== Polar metabolites in mouse liver extracted with a thiol-trapping buffer ==

Small pieces of liver from C57BL/6 mice were extracted with cold methanol buffered with ammonium acetate and ascorbate, with Ellman's reagent (DTNB) added. The metabolites were then measured by hydrophilic-interaction LC-MS. The work was part of an effort to optimise the detection of redox-active metabolites. DTNB reacts with free thiols and caps them, which limits their oxidation during sample handling.

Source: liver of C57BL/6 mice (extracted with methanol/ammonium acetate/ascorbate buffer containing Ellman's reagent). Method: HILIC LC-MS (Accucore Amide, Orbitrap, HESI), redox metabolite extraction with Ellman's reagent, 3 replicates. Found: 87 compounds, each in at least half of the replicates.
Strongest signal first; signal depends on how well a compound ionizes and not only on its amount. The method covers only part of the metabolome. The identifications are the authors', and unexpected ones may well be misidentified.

Betaine
Glutamine
Pipecolic acid
Nicotinamide
Glutamic acid
Hydroxyproline or 5-Aminolevulinic acid
Creatine
AMP
CAR 2:0
Taurine
Lactic acid
Adenosine
S-Adenosylhomocysteine
Malic acid
Proline
Hypoxanthine
Phenylalanine
Uric acid
Aspartic acid
Inosine
2-Aminoadipic acid
Tyrosine
Leucine
Isoleucine
Tryptophan
Xanthine
NAD+
Pentose phosphate
Methionine
Citrulline
IMP
UMP
Picolinic acid
Glucose 1-phosphate
Glutathione disulfide
UDP-hexose
Choline
Acetylglutamine
Threonine
ADP
Succinic acid
N-Acetylcysteine
2-Hydroxyglutaric acid
3-Ureidopropionic acid
Argininosuccinic acid
Asparagine
Homocysteine
Glucose 6-phosphate
Glyceric acid
GMP
Fumaric acid
Glycerol 3-phosphate
UDP-N-acetylglucosamine
2-Oxobutyric acid
Pantothenic acid
Uracil
Glycine
Creatinine
N-Acetylglutamic acid
Guanidoacetic acid
Serine
Allantoin
Riboflavin
dUMP
Glutathione
Acetyl-CoA
5'-Methylthioadenosine
Phosphoethanolamine
dTMP
Histidine
NADP+
NADH
Kynurenine
FAD
CMP
Xanthosine
Phosphoenolpyruvic acid
Palmitic acid
3-Phosphoglyceric acid
Hypotaurine
Carnitine C5
Cytosine
5-Hydroxyindoleacetic acid
Urocanic acid
Kynurenic acid
Hydroxybutyric acid
Uridine

Betaine and glutamine lead the liver list, and the urea cycle intermediates citrulline and argininosuccinate are detected, consistent with hepatic nitrogen handling. Because DTNB converts free thiols into adducts, the signals for reduced glutathione and homocysteine probably understate how much of them the tissue holds. Reduced glutathione ranks below its disulfide for the same reason.